Title: Xenopus laevis Hus1 Checkpoint protein

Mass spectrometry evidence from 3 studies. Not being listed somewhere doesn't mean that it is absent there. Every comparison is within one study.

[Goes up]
- sperm chromatin re-isolated from Xenopus laevis egg extract | UV-C irradiated DNA vs untreated DNA | 6.7× (n=4)
- chromatin-bound proteins from sperm chromatin incubated in Xenopus laevis egg extract | UV-C (2000 J/m2) treated vs untreated sperm chromatin, both in mock-depleted extract | 14× (n=4)

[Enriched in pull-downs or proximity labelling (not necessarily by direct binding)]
- DNA-bead pull-downs from Xenopus laevis egg extract | DNA beads vs control | quantified only in DNA (n=4)